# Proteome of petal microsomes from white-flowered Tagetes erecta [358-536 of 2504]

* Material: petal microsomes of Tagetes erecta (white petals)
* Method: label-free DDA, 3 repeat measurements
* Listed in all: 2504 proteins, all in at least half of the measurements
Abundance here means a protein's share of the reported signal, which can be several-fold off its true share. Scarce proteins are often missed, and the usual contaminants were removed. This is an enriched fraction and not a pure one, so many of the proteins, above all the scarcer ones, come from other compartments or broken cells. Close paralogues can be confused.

358. protein RETICULATA-RELATED 4, chloroplastic-like (LOC110866074) [XP_021971118.1] [0.059%]
359. phospholipid:diacylglycerol acyltransferase 1 (LOC110886458) [XP_021989957.1] [0.059%]
360. dynamin-2B-like (LOC110937519) [XP_022035643.1] [0.059%]
361. delta(24)-sterol reductase (LOC110882507) [XP_021986201.1] [0.059%]
362. transketolase, chloroplastic (LOC110937748) [XP_022035896.1] [0.059%]
363. 2-methyl-6-phytyl-1,4-hydroquinone methyltransferase, chloroplastic-like (LOC110937001) [XP_022035105.1] [0.058%]
364. ricin B-like lectin R40G3 (LOC110898131) [XP_022000576.1] [0.058%]
365. AP-2 complex subunit mu-like (LOC110864543) [XP_021969327.1] [0.057%]
366. enolase 1-like (LOC110865716) [XP_021970736.1] [0.057%]
367. peroxisomal fatty acid beta-oxidation multifunctional protein AIM1-like (LOC110893751) [XP_021996564.1] [0.057%]
368. T-complex protein 1 subunit alpha (LOC110878084) [XP_021982029.1] [0.057%]
369. probable methionine--tRNA ligase (LOC110912340) [XP_022012726.1] [0.056%]
370. peroxidase 42-like (LOC110910789) [XP_022011073.1] [0.056%]
371. uncharacterized protein LOC110894142 (LOC110894142) [XP_021997022.1] [0.056%]
372. probable tocopherol O-methyltransferase, chloroplastic (LOC110872346) [XP_021976819.1] [0.056%]
373. chalcone--flavonone isomerase (LOC110913037) [XP_022013593.1] [0.056%]
374. protein disulfide isomerase-like 5-4 (LOC110890340) [XP_021993629.1] [0.056%]
375. pyruvate dehydrogenase E1 component subunit beta-3, chloroplastic-like (LOC110918400) [XP_022018421.1] [0.056%]
376. glutamate dehydrogenase B (LOC110879308) [XP_021983444.1] [0.056%]
377. nascent polypeptide-associated complex subunit alpha-like protein 3 (LOC110865369) [XP_021970302.1] [0.056%]
378. histone H1-like (LOC110929189) [XP_022028009.1] [0.056%]
379. 20 kDa chaperonin, chloroplastic-like (LOC110890789) [XP_021994123.1] [0.055%]
380. BURP domain protein RD22-like (LOC110883299) [XP_021986789.1] [0.055%]
381. proteasome subunit beta type-2-A-like (LOC110918583) [XP_022018573.1] [0.055%]
382. pyruvate kinase 1, cytosolic (LOC110891332) [XP_021994712.1] [0.055%]
383. protein STRICTOSIDINE SYNTHASE-LIKE 3-like (LOC110926199) [XP_022025646.1] [0.055%]
384. vacuolar-sorting receptor 3-like (LOC110929200) [XP_022028017.1] [0.055%]
385. phosphoenolpyruvate carboxylase 1 (LOC110929879) [XP_022028755.1] [0.055%]
386. 40S ribosomal protein S28-2-like (LOC110896507) [XP_021999509.1] [0.055%]
387. stromal 70 kDa heat shock-related protein, chloroplastic (LOC110877876) [XP_021981789.1] [0.055%]
388. mitochondrial phosphate carrier protein 3, mitochondrial-like (LOC110911304) [XP_022011599.1] [0.055%]
389. dolichyl-diphosphooligosaccharide--protein glycosyltransferase subunit 1B (LOC110904656) [XP_022006193.1] [0.054%]
390. transmembrane emp24 domain-containing protein p24beta2-like (LOC110873582) [XP_021978221.1] [0.054%]
391. carotene epsilon-monooxygenase, chloroplastic isoform X1 (LOC110882135) [XP_021985914.1] [0.054%]
392. mitochondrial uncoupling protein 1-like (LOC110865425) [XP_021970364.1] [0.054%]
393. protein NPGR2-like isoform X1 (LOC110883981) [XP_021987339.1] [0.054%]
394. carbamoyl-phosphate synthase large chain, chloroplastic-like (LOC110878064) [XP_021982013.1] [0.054%]
395. outer envelope protein 80, chloroplastic isoform X1 (LOC110926461) [XP_022025912.1] [0.054%]
396. CAAX prenyl protease 1 homolog (LOC110920690) [XP_022020575.1] [0.054%]
397. eukaryotic translation initiation factor 3 subunit G-like (LOC110937759) [XP_022035910.1] [0.054%]
398. 14-3-3-like protein C isoform X1 (LOC110897459) [XP_021999900.1] [0.054%]
399. uncharacterized protein LOC110885197 (LOC110885197) [XP_021988579.1] [0.054%]
400. ATP synthase subunit O, mitochondrial-like (LOC110872620) [XP_021977155.1] [0.053%]
401. uncharacterized protein LOC110868024 (LOC110868024) [XP_021972796.1] [0.053%]
402. NADH dehydrogenase [ubiquinone] flavoprotein 2, mitochondrial-like (LOC110910325) [XP_022010693.1] [0.053%]
403. peptidyl-prolyl cis-trans isomerase FKBP62-like (LOC110873507) [XP_021978138.1] [0.053%]
404. transmembrane 9 superfamily member 1 (LOC110885083) [XP_021988475.1] [0.053%]
405. NADH dehydrogenase [ubiquinone] iron-sulfur protein 8, mitochondrial-like (LOC110941512) [XP_022038845.1] [0.053%]
406. tropinone reductase-like 3 (LOC110884084) [XP_021987438.1] [0.053%]
407. cytochrome b5-like (LOC110936755) [XP_022034860.1] [0.053%]
408. plastocyanin-like (LOC110889201) [XP_021992400.1] [0.053%]
409. calnexin homolog (LOC110865890) [XP_021970917.1] [0.052%]
410. 26S proteasome regulatory subunit 6B homolog (LOC110873361) [P85200] [0.052%]
411. UTP--glucose-1-phosphate uridylyltransferase-like (LOC110911839) [XP_022012180.1] [0.052%]
412. oxygen-evolving enhancer protein 1, chloroplastic (LOC110879131) [XP_021983238.1] [0.052%]
413. glycine dehydrogenase (decarboxylating) A, mitochondrial-like (LOC110899175) [XP_022001737.1] [0.052%]
414. fasciclin-like arabinogalactan protein 2 (LOC110929571) [XP_022028417.1] [0.052%]
415. pyrophosphate--fructose 6-phosphate 1-phosphotransferase subunit alpha (LOC110916150) [XP_022016595.1] [0.052%]
416. beta-galactosidase 10-like (LOC110931016) [XP_022030103.1] [0.052%]
417. Acetyl-coenzyme A carboxylase carboxyl transferase subunit beta, chloroplastic (accD) [Q1KXV0] [0.052%]
418. translocon-associated protein subunit beta-like (LOC110911306) [XP_022011602.1] [0.052%]
419. DNA damage-repair/toleration protein DRT100-like (LOC110898880) [XP_022001429.1] [0.052%]
420. alpha-soluble NSF attachment protein-like (LOC110865290) [XP_021970227.1] [0.051%]
421. GDP-mannose 3,5-epimerase 2 (LOC110930994) [XP_022030076.1] [0.051%]
422. 40S ribosomal protein S24-1-like (LOC110884103) [XP_021987463.1] [0.051%]
423. pheophorbide a oxygenase, chloroplastic (LOC110890956) [XP_021994292.1] [0.051%]
424. ribosome-binding factor PSRP1, chloroplastic (LOC110936344) [XP_022034407.1] [0.051%]
425. temperature-induced lipocalin-1-like (LOC110865633) [XP_021970652.1] [0.05%]
426. ricin B-like lectin R40G3 (LOC110908725) [XP_022009393.1] [0.05%]
427. mitochondrial pyruvate carrier 4-like (LOC110865205) [XP_021970124.1] [0.05%]
428. alanine aminotransferase 2 (LOC110894161) [XP_021997041.1] [0.05%]
429. NADH dehydrogenase [ubiquinone] 1 beta subcomplex subunit 9 (LOC110911541) [XP_022011861.1] [0.05%]
430. chlorophyll a-b binding protein 3, chloroplastic-like (LOC110873654) [XP_021978327.1] [0.05%]
431. phosphoglycerate kinase, cytosolic (LOC110942177) [XP_022039613.1] [0.05%]
432. probable acyl-CoA dehydrogenase IBR3 isoform X1 (LOC110923282) [XP_022023116.1] [0.05%]
433. cycloartenol-C-24-methyltransferase-like (LOC110918161) [XP_022018210.1] [0.05%]
434. very-long-chain 3-oxoacyl-CoA reductase 1-like (LOC110926521) [XP_022025998.1] [0.05%]
435. aminomethyltransferase, mitochondrial (LOC110910763) [XP_022011061.1] [0.05%]
436. formate dehydrogenase, mitochondrial (LOC110936169) [XP_022034203.1] [0.05%]
437. ethanolamine-phosphate cytidylyltransferase-like (LOC110909990) [XP_022010404.1] [0.05%]
438. dynamin-related protein 1E-like (LOC110864620) [XP_021969422.1] [0.05%]
439. 60S ribosomal protein L13a-4-like (LOC110936525) [XP_022034625.1] [0.049%]
440. vacuolar protein-sorting-associated protein 11 homolog (LOC110929590) [XP_022028438.1] [0.049%]
441. probable methyltransferase PMT3 (LOC110930879) [XP_022029961.1] [0.049%]
442. PTI1-like tyrosine-protein kinase 3 (LOC110927239) [XP_022026581.1] [0.049%]
443. protein SSUH2 homolog (LOC110937932) [XP_022036091.1] [0.049%]
444. uncharacterized protein LOC110922417 (LOC110922417) [XP_022022415.1] [0.049%]
445. 60S ribosomal protein L4-like (LOC110911990) [XP_022012344.1] [0.049%]
446. 26S proteasome regulatory subunit 8 homolog A-like (LOC110893865) [XP_021996705.1] [0.048%]
447. probable methyltransferase PMT24 (LOC110941318) [XP_022038630.1] [0.048%]
448. ribulose bisphosphate carboxylase small chain 4, chloroplastic-like (LOC110917772) [XP_022017913.1] [0.048%]
449. mitochondrial Rho GTPase 1-like (LOC110903699) [XP_022005172.1] [0.048%]
450. glyceraldehyde-3-phosphate dehydrogenase, cytosolic isoform X1 (LOC110926378) [XP_022025823.1] [0.047%]
451. succinate dehydrogenase [ubiquinone] iron-sulfur subunit 1, mitochondrial (LOC110878391) [XP_021982380.1] [0.047%]
452. THO complex subunit 2 isoform X1 (LOC110895904) [XP_021998981.1] [0.047%]
453. eukaryotic translation initiation factor 2 subunit gamma-like (LOC110890790) [XP_021994125.1] [0.047%]
454. 2-Cys peroxiredoxin BAS1, chloroplastic (LOC110898184) [XP_022000635.1] [0.047%]
455. 3beta-hydroxysteroid-dehydrogenase/decarboxylase-like (LOC110920605) [XP_022020477.1] [0.047%]
456. fructose-bisphosphate aldolase 6, cytosolic-like (LOC110908353) [XP_022008973.1] [0.047%]
457. chloroplast stem-loop binding protein of 41 kDa b, chloroplastic-like (LOC110897405) [XP_021999848.1] [0.047%]
458. stress-response A/B barrel domain-containing protein At5g22580-like (LOC110873042) [XP_021977661.1] [0.047%]
459. putative lactoylglutathione lyase (LOC110939626) [XP_022036892.1] [0.047%]
460. eukaryotic translation initiation factor 3 subunit I-like (LOC110879360) [XP_021983499.1] [0.047%]
461. histone H2A-like (LOC110865242) [XP_021970170.1] [0.047%]
462. NADH--cytochrome b5 reductase 1-like isoform X1 (LOC110898829) [XP_022001366.1] [0.046%]
463. histidine--tRNA ligase, cytoplasmic (LOC110868298) [XP_021973124.1] [0.046%]
464. glycine--tRNA ligase, mitochondrial 1-like (LOC110920890) [XP_022020804.1] [0.046%]
465. NADH dehydrogenase [ubiquinone] iron-sulfur protein 7, mitochondrial (LOC110899195) [XP_022001760.1] [0.046%]
466. secretory carrier-associated membrane protein 4 (LOC110868245) [XP_021973059.1] [0.046%]
467. T-complex protein 1 subunit beta-like (LOC110922200) [XP_022022206.1] [0.046%]
468. calcium-dependent protein kinase-like (LOC110910790) [XP_022011074.1] [0.046%]
469. adenosine kinase 2 (LOC110904653) [XP_022006190.1] [0.046%]
470. uncharacterized protein LOC110894423 (LOC110894423) [XP_021997346.1] [0.046%]
471. uncharacterized oxidoreductase At1g06690, chloroplastic (LOC110940775) [XP_022038030.1] [0.046%]
472. SPX domain-containing membrane protein At4g22990-like (LOC110864353) [XP_021969092.1] [0.046%]
473. obg-like ATPase 1 (LOC110920709) [XP_022020597.1] [0.045%]
474. adenylate kinase 4 (LOC110941619) [XP_022038974.1] [0.045%]
475. phosphoserine aminotransferase 2, chloroplastic-like (LOC110872406) [XP_021976889.1] [0.045%]
476. trans-cinnamate 4-monooxygenase (LOC110865806) [XP_021970822.1] [0.045%]
477. nodal modulator 1 (LOC110942152) [XP_022039576.1] [0.045%]
478. cysteine proteinase 15A-like (LOC110941314) [XP_022038626.1] [0.045%]
479. phospholipase D alpha 1-like (LOC110885693) [XP_021989082.1] [0.044%]
480. 2-methylene-furan-3-one reductase-like (LOC110871694) [XP_021976102.1] [0.044%]
481. reticulon-like protein B5 (LOC110864510) [XP_021969287.1] [0.044%]
482. 1-deoxy-D-xylulose 5-phosphate reductoisomerase, chloroplastic-like (LOC110941574) [XP_022038908.1] [0.044%]
483. pyruvate dehydrogenase E1 component subunit alpha-3, chloroplastic (LOC110900378) [XP_022002950.1] [0.044%]
484. ADP-ribosylation factor-like protein 8a (LOC110895167) [XP_021998134.1] [0.044%]
485. uncharacterized protein LOC110900053 (LOC110900053) [XP_022002650.1] [0.044%]
486. dnaJ protein P58IPK homolog (LOC110868363) [XP_021973188.1] [0.044%]
487. dihydrolipoyl dehydrogenase 2, chloroplastic-like isoform X1 (LOC110917185) [XP_022017471.1] [0.044%]
488. photosystem II stability/assembly factor HCF136, chloroplastic-like (LOC110864896) [XP_021969747.1] [0.044%]
489. protein disulfide isomerase-like 1-4 (LOC110868535) [XP_021973421.1] [0.044%]
490. erlin-2-B-like (LOC110895351) [XP_021998347.1] [0.044%]
491. 40S ribosomal protein S20-2-like (LOC110897589) [XP_022000047.1] [0.044%]
492. probable NADH dehydrogenase [ubiquinone] 1 alpha subcomplex subunit 5, mitochondrial (LOC110912820) [XP_022013332.1] [0.044%]
493. cytochrome P450 98A2-like (LOC110895770) [XP_021998815.1] [0.043%]
494. NADH dehydrogenase [ubiquinone] 1 alpha subcomplex subunit 13-A (LOC110865854) [XP_021970871.1] [0.043%]
495. adenosylhomocysteinase 1 (LOC110912123) [XP_022012488.1] [0.043%]
496. clathrin light chain 1-like (LOC110937877) [XP_022036025.1] [0.043%]
497. presequence protease 1, chloroplastic/mitochondrial-like (LOC110885644) [XP_021989039.1] [0.043%]
498. mitochondrial outer membrane protein porin of 36 kDa (LOC110868057) [XP_021972836.1] [0.043%]
499. acyl-coenzyme A oxidase 3, peroxisomal-like (LOC110923146) [XP_022023014.1] [0.043%]
500. dynamin-related protein 1A (LOC110931054) [XP_022030140.1] [0.043%]
501. ER membrane protein complex subunit 3-like (LOC110865238) [XP_021970166.1] [0.043%]
502. signal peptidase complex catalytic subunit SEC11A-like (LOC110897398) [XP_021999842.1] [0.043%]
503. uncharacterized protein LOC110915823 (LOC110915823) [XP_022016260.1] [0.043%]
504. tubulin beta-2 chain (LOC110867677) [XP_021972377.1] [0.043%]
505. nicalin-1-like (LOC110878784) [XP_021982838.1] [0.043%]
506. universal stress protein PHOS32-like (LOC110884846) [XP_021988243.1] [0.043%]
507. thiamine thiazole synthase, chloroplastic-like (LOC110890327) [XP_021993615.1] [0.043%]
508. probable histone H2AXb (LOC110878723) [XP_021982770.1] [0.042%]
509. fatty acid hydroperoxide lyase, chloroplastic-like (LOC110917776) [XP_022017916.1] [0.042%]
510. proteasome subunit beta type-7-B-like (LOC110889689) [XP_021992945.1] [0.042%]
511. uncharacterized protein LOC110915675 (LOC110915675) [XP_022016100.1] [0.042%]
512. outer envelope pore protein 16-3, chloroplastic/mitochondrial-like (LOC110912579) [XP_022013039.1] [0.042%]
513. ATP synthase subunit O, mitochondrial-like (LOC110918050) [XP_022018132.1] [0.042%]
514. transmembrane 9 superfamily member 12-like (LOC110912660) [XP_022013124.1] [0.042%]
515. receptor-like protein kinase HERK 1 (LOC110878754) [XP_021982809.1] [0.042%]
516. clustered mitochondria protein (LOC110873382) [XP_021977997.1] [0.041%]
517. T-complex protein 1 subunit eta (LOC110895573) [XP_021998587.1] [0.041%]
518. myosin-1-like (LOC110918521) [XP_022018507.1] [0.041%]
519. syntaxin-71-like (LOC110924677) [XP_022024363.1] [0.041%]
520. glycerol-3-phosphate dehydrogenase SDP6, mitochondrial (LOC110872439) [XP_021976929.1] [0.041%]
521. beta-amyrin 28-oxidase-like (LOC110894029) [XP_021996881.1] [0.041%]
522. uncharacterized protein At4g28440-like (LOC110896034) [XP_021999140.1] [0.041%]
523. uncharacterized protein At5g39570-like (LOC110903891) [XP_022005378.1] [0.041%]
524. L-ascorbate peroxidase, cytosolic-like (LOC110939906) [XP_022037174.1] [0.041%]
525. transmembrane emp24 domain-containing protein p24delta3-like (LOC110936462) [XP_022034546.1] [0.041%]
526. phosphoenolpyruvate/phosphate translocator 1, chloroplastic-like (LOC110941286) [XP_022038599.1] [0.041%]
527. NADH dehydrogenase [ubiquinone] iron-sulfur protein 1, mitochondrial-like (LOC110868046) [XP_021972823.1] [0.041%]
528. gamma carbonic anhydrase 2, mitochondrial-like (LOC110915332) [XP_022015704.1] [0.041%]
529. probable methyltransferase PMT14 (LOC110930424) [XP_022029415.1] [0.041%]
530. calcium-transporting ATPase 1, endoplasmic reticulum-type-like (LOC110908087) [XP_022008685.1] [0.041%]
531. protein NUCLEAR FUSION DEFECTIVE 4 (LOC110925998) [XP_022025472.1] [0.04%]
532. glyoxysomal fatty acid beta-oxidation multifunctional protein MFP-a-like isoform X2 (LOC110930717) [XP_022029768.1] [0.04%]
533. ruBisCO large subunit-binding protein subunit beta, chloroplastic (LOC110886576) [XP_021990082.1] [0.04%]
534. 110 kDa U5 small nuclear ribonucleoprotein component CLO (LOC110886695) [XP_021990228.1] [0.04%]
535. tubulin gamma-1 chain (LOC110910998) [XP_022011258.1] [0.04%]
536. 2,3-bisphosphoglycerate-independent phosphoglycerate mutase (LOC110909989) [XP_022010403.1] [0.04%]